Title: Junction plakoglobin (Jup) in Mus musculus [Q02257] (entries 1 to 218 of 437)

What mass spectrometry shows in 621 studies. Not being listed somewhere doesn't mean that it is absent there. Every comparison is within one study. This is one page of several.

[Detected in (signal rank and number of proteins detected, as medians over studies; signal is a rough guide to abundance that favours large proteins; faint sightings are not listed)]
skeletal muscle endothelial cells | rank 10 of 810 (1 study)
heart endothelial cells | rank 13 of 820 (1 study)
paw skin | rank 47 of 6900 (2 studies, 29 to 65)
lung endothelial cells | rank 23 of 900 (1 study)
back skin | rank 64 of 3600 (1 study)
forepaw | rank 65 of 3500 (1 study)
cortical thymic epithelial cells | rank 82 of 2900 (1 study)
distal colon | rank 140 of 6000 (1 study)
proximal colon | rank 150 of 5900 (1 study)
rod photoreceptors | rank 65 of 1100 (1 study)
intestinal crypts | rank 130 of 3800 (2 studies, 120 to 150)
intestinal epithelial cells | rank 190 of 7300 (1 study)
cornea (Mus musculus with Homo sapiens) | rank 64 of 830 (1 study)
skin | rank 130 of 2600 (4 studies, 32 to 310)
cornea | rank 82 of 1000 (2 studies, 62 to 100)
periodontal ligament | rank 58 of 500 (1 study)
gastric epithelial cells | rank 180 of 4400 (1 study)
saliva | rank 140 of 2700 (1 study)
tail tendon | rank 130 of 2300 (1 study)
colon epithelium (Mus musculus with Citrobacter rodentium) | rank 240 of 6300 (1 study)
glomerular endothelial cells | rank 200 of 4000 (1 study)
cone photoreceptors | rank 120 of 1100 (1 study)
tear fluid | rank 140 of 1300 (2 studies, 32 to 240)
colon tuft cells | rank 120 of 830 (1 study)
iKras PDAC cells | rank 310 of 5100 (1 study)
heart infarct border zone | rank 240 of 2900 (1 study)
submandibular gland | rank 270 of 3900 (1 study)
colon epithelial cells | rank 310 of 4700 (5 studies, 150 to 370)
cecal submucosal edema | rank 210 of 2100 (1 study)
pancreatic cancer organoids | rank 340 of 5100 (1 study)
colon (Mus musculus with Citrobacter rodentium) | rank 330 of 4700 (1 study)
alveolar type 2 cells | rank 300 of 3700 (1 study)
glomeruli | rank 510 of 9700 (1 study)
right atrium | rank 400 of 5500 (2 studies, 380 to 420)
small intestine epithelium | rank 350 of 4200 (2 studies, 300 to 400)
left ventricle | rank 380 of 4700 (6 studies, 130 to 670)
left atrium | rank 400 of 5300 (2 studies, 360 to 440)
ear dermis | rank 240 of 2000 (1 study)
heart left ventricle | rank 280 of 2500 (8 studies, middle half 220 to 340)
cardiomyocytes | rank 250 of 1800 (3 studies, 230 to 280)
mini-oocytes | rank 460 of 6000 (1 study)
stomach | rank 530 of 7700 (3 studies, 430 to 910)
back skin dermis | rank 280 of 1900 (1 study)
lacrimal gland | rank 240 of 1500 (1 study)
colon secretory progenitor cells | rank 220 of 1100 (1 study)
right ventricle | rank 450 of 4800 (4 studies, 270 to 550)
cecum | rank 430 of 4200 (1 study)
heart | rank 390 of 3500 (34 studies, middle half 270 to 520)
4-cell embryo | rank 370 of 3100 (2 studies, 270 to 470)
intestinal organoids | rank 450 of 4600 (3 studies, 290 to 1000)
sublingual gland | rank 430 of 3900 (1 study)
ileum | rank 420 of 3600 (2 studies, 120 to 710)
lung | rank 490 of 5000 (21 studies, middle half 300 to 840)
kidney glomerulus | rank 670 of 8800 (1 study)
naive CD4+ T cells | rank 450 of 3800 (2 studies, 120 to 790)
brain interstitial fluid | rank 170 of 510 (1 study)
colon enterocytes | rank 290 of 1500 (1 study)
urine | rank 99 of 170 (3 studies, 32 to 1200)
liver endothelial cells | rank 500 of 4100 (1 study)
trachea | rank 280 of 1300 (1 study)
kidney medullary cells | rank 510 of 4200 (1 study)
oral lavage | rank 110 of 200 (1 study)
colon | rank 480 of 3300 (12 studies, middle half 370 to 720)
colon absorptive progenitor cells | rank 340 of 1600 (1 study)
dorsal root ganglion macrophages | rank 370 of 1900 (1 study)
colon crypt stem cells | rank 360 of 1600 (1 study)
bronchoalveolar lavage fluid | rank 300 of 1100 (3 studies, 100 to 640)
glomerulus | rank 620 of 4200 (5 studies, 140 to 990)
morula | rank 630 of 4300 (2 studies, 100 to 1200)
mIMCD-3 cells | rank 710 of 5100 (2 studies, 700 to 710)
oocytes and preimplantation embryos | rank 530 of 2600 (1 study)
8-cell embryo | rank 600 of 3300 (2 studies, 510 to 680)
lung adenocarcinoma cells | rank 790 of 5500 (1 study)
intestinal crypt (Paneth cell-enriched) | rank 350 of 1000 (1 study)
large intestine | rank 950 of 7300 (1 study)
pancreatic epithelial cells | rank 820 of 5400 (1 study)
type II pneumocytes | rank 460 of 1600 (1 study)
thoracic aorta | rank 1000 of 7900 (1 study)
cerebrospinal fluid | rank 500 of 1800 (5 studies, 310 to 1200)
lung tumor | rank 830 of 5000 (2 studies, 700 to 970)
B cells | rank 830 of 4700 (2 studies, 560 to 1100)
pluripotent stem cells | rank 1000 of 7000 (1 study)
full-grown oocytes | rank 800 of 4200 (1 study)
intestinal villus | rank 400 of 1000 (1 study)
jejunum | rank 920 of 5400 (3 studies, 710 to 3100)
AML12 cells | rank 820 of 4100 (3 studies, 670 to 1100)
C2C12 myotubes | rank 810 of 3700 (4 studies, 440 to 2400)
LM3 cells | rank 1000 of 5800 (1 study)
lung neutrophils | rank 830 of 3800 (1 study)
blastocyst | rank 870 of 4200 (5 studies, 580 to 1400)
hepatocytes | rank 1100 of 6600 (3 studies, 110 to 1600)
cardiac outflow tract | rank 1100 of 6200 (1 study)
MEF cells | rank 1000 of 5100 (1 study)
podocytes | rank 1000 of 5500 (2 studies, 570 to 1500)
lung tumor-derived cells | rank 600 of 1800 (1 study)
pancreas | rank 1200 of 7000 (3 studies, 520 to 1900)
oocytes | rank 780 of 2800 (6 studies, 130 to 2600)
KP-1 cells | rank 910 of 3600 (1 study)
C2C12 cells | rank 1200 of 6100 (2 studies, 1100 to 1300)
skeletal muscle fibers | rank 650 of 1700 (2 studies, 290 to 1000)
late 1-cell embryo | rank 1200 of 5200 (2 studies, 480 to 1900)
hepatoma cells | rank 1500 of 8600 (1 study)
cortical astrocytes | rank 1300 of 6500 (1 study)
blood plasma | rank 510 of 960 (3 studies, 290 to 1100)
small intestine | rank 1300 of 6000 (2 studies, 970 to 1600)
spleen B cells | rank 1300 of 5900 (2 studies)
diaphragm | rank 1300 of 6100 (1 study)
Paneth cells | rank 1100 of 4600 (1 study)
thymus | rank 1500 of 7900 (2 studies, 1300 to 1700)
brain endothelial cells | rank 1100 of 3700 (6 studies, 29 to 1900)
colonic mucus | rank 680 of 1500 (1 study)
blood basophils | rank 1100 of 3700 (1 study)
alveolar macrophages | rank 1100 of 4000 (1 study)
lung fibroblasts | rank 1500 of 7100 (1 study)
bloodstream-form parasites (Trypanosoma brucei brucei with Mus musculus) | rank 1300 of 5300 (1 study)
Paneth cells (Mus musculus with Salmonella enterica) | rank 1200 of 4600 (1 study)
small cell lung cancer cells | rank 1400 of 5700 (1 study)
Hoxb8-FL cells | rank 940 of 2600 (1 study)
intestine | rank 1500 of 6000 (4 studies, 990 to 2300)
ileum (Mus musculus with Schistosoma mansoni) | rank 620 of 1100 (1 study)
liver | rank 1300 of 4900 (81 studies, middle half 1000 to 1800)
kidney | rank 1400 of 5200 (23 studies, middle half 1300 to 1800)
thalamus | rank 1800 of 8800 (1 study)
gastruloids | rank 1400 of 5000 (1 study)
spinal cord neural stem cells | rank 1500 of 5400 (1 study)
muscle stem cells | rank 1600 of 5900 (2 studies, 11 to 3100)
liver sinusoidal endothelial cells | rank 1700 of 6500 (1 study)
intestinal smooth muscle | rank 640 of 960 (1 study)
dentate gyrus | rank 1300 of 3800 (2 studies, 170 to 2400)
KPK cells | rank 1300 of 3700 (1 study)
aortic root | rank 1100 of 2400 (1 study)
pulmonary artery smooth muscle cells | rank 1000 of 2200 (1 study)
forebrain | rank 1900 of 7600 (1 study)
nucleus accumbens | rank 830 of 1500 (1 study)
fibroblasts | rank 1900 of 7900 (1 study)
mesangial cells | rank 1300 of 3500 (1 study)
cortical cultures | rank 1400 of 4200 (1 study)
T cells | rank 1600 of 5100 (2 studies, 280 to 2800)
nucleus pulposus | rank 1400 of 4300 (1 study)
brown adipose tissue | rank 1500 of 4600 (9 studies, middle half 1500 to 2200)
dorsal root ganglion | rank 2000 of 7900 (3 studies, 740 to 2800)
small mesenteric artery | rank 730 of 1100 (1 study)
EpH4 cells | rank 960 of 1800 (1 study)
cortical cultures (Mus musculus with Human alphaherpesvirus 1) | rank 1400 of 4100 (1 study)
liver-recruited macrophages | rank 1500 of 4600 (1 study)
MH22a cells | rank 1800 of 6300 (1 study)
IMG microglial cells | rank 2100 of 8300 (1 study)
subcutaneous adipose tissue | rank 1800 of 6200 (2 studies, 1400 to 2200)
embryonic stem cells | rank 1600 of 5000 (25 studies, middle half 1400 to 2100)
adipose tissue | rank 1900 of 6500 (1 study)
hematopoietic stem cells | rank 920 of 1500 (3 studies, 77 to 2100)
soleus muscle | rank 1700 of 5000 (3 studies, 1000 to 2200)
NIH-3T3 cells | rank 1700 of 5000 (4 studies, 1100 to 2700)
splenic red pulp macrophages | rank 1900 of 6400 (1 study)
mammary tumor cells | rank 1300 of 2800 (2 studies, 1100 to 1400)
prostate | rank 1300 of 3100 (2 studies, 1300 to 1400)
spinal cord stem cell cultures | rank 1700 of 4900 (1 study)
primary neurons | rank 2300 of 9200 (1 study)
neural retina | rank 1800 of 5300 (1 study)
embryo head | rank 2100 of 7400 (1 study)
blood myeloid cells | rank 1900 of 6000 (1 study)
cortical neurons (Mus musculus with West Nile virus) | rank 1800 of 4800 (1 study)
visceral adipose tissue | rank 2000 of 6300 (2 studies, 1700 to 2400)
sciatic nerve | rank 1900 of 5500 (6 studies, 1400 to 2800)
muscle | rank 1500 of 3500 (2 studies, 960 to 2100)
MII oocytes | rank 1900 of 5200 (2 studies, 1800 to 2000)
posterior presomitic mesoderm | rank 2300 of 7400 (1 study)
reprogrammed hepatocytes | rank 1700 of 3800 (1 study)
Th17 cells | rank 2100 of 6000 (1 study)
pericytes | rank 1900 of 5000 (1 study)
bone marrow pro/pre-B cells | rank 1800 of 4200 (1 study)
cardiac endothelial cells | rank 1300 of 2100 (1 study)
anterior presomitic mesoderm | rank 2400 of 7500 (1 study)
cerebellum | rank 2200 of 6300 (6 studies, 2000 to 3100)
pancreatic cancer cells | rank 2300 of 7100 (1 study)
tibialis anterior muscle | rank 1500 of 3000 (1 study)
somites | rank 2400 of 7500 (1 study)
brain | rank 2200 of 6000 (29 studies, middle half 1600 to 3300)
circle of Willis | rank 1800 of 4000 (1 study)
striatum | rank 2200 of 5700 (7 studies, 400 to 3000)
astrocytes | rank 2400 of 6800 (2 studies, 2100 to 2700)
Hepa 1-6 cells | rank 2600 of 7800 (1 study)
pancreatic islets | rank 2300 of 5900 (5 studies, 1600 to 4100)
CGR8 cells | rank 2300 of 6000 (1 study)
cortical neurons | rank 2200 of 5800 (6 studies, 1800 to 3000)
cortical GFP-negative cells | rank 1700 of 3200 (1 study)
late 2-cell embryo | rank 2200 of 5200 (2 studies, 1600 to 2700)
embryonic fibroblasts | rank 2300 of 5700 (22 studies, middle half 1800 to 2600)
olfactory bulb | rank 1800 of 3600 (3 studies, 1600 to 2900)
cerebral cortex | rank 2300 of 5600 (10 studies, middle half 2000 to 3000)
cortex | rank 1800 of 3400 (2 studies, 750 to 2900)
forebrain excitatory neurons | rank 2200 of 4700 (1 study)
kidney tubules | rank 2500 of 6100 (2 studies, 2100 to 2800)
fetal liver HSPCs | rank 1900 of 3800 (1 study)
kidney (Mus musculus with Mouse kidney parvovirus) | rank 1400 of 2100 (1 study)
cultured microglia | rank 2700 of 7000 (1 study)
bEnd.3 cells | rank 2400 of 5600 (1 study)
Purkinje cells | rank 1700 of 2600 (1 study)
tenocytes | rank 2600 of 6200 (1 study)
CD4+ T cells | rank 2700 of 7100 (5 studies, 85 to 4400)
sperm | rank 2200 of 4600 (2 studies, 2100 to 2300)
retina | rank 2500 of 5900 (4 studies, 69 to 3800)
embryo | rank 2400 of 5400 (2 studies, 1700 to 3200)
lens fiber cells | rank 1600 of 2300 (1 study)
microglia | rank 2800 of 6700 (6 studies, 1800 to 4100)
hippocampus | rank 2400 of 4700 (22 studies, middle half 2100 to 2800)
frontal cortex | rank 2600 of 5400 (2 studies, 1700 to 3400)
GT1-7 cells | rank 2100 of 3700 (1 study)
gonadal adipose tissue | rank 2900 of 6400 (1 study)
testis | rank 2900 of 6200 (2 studies, 1800 to 3900)
cytotoxic T cells | rank 3000 of 6800 (2 studies, 2800 to 3200)
prefrontal cortex | rank 2800 of 5600 (4 studies, 2200 to 4200)
epididymal white adipose tissue | rank 2800 of 5500 (4 studies, 1800 to 3300)
dentate gyrus granule cell layer | rank 2300 of 3700 (1 study)
ovary | rank 3100 of 6900 (2 studies, 2400 to 3900)
spermatogonia | rank 2600 of 4600 (1 study)
neural stem cells | rank 3000 of 6000 (2 studies, 1700 to 4300)
spinal cord | rank 2800 of 5300 (2 studies, 2300 to 3400)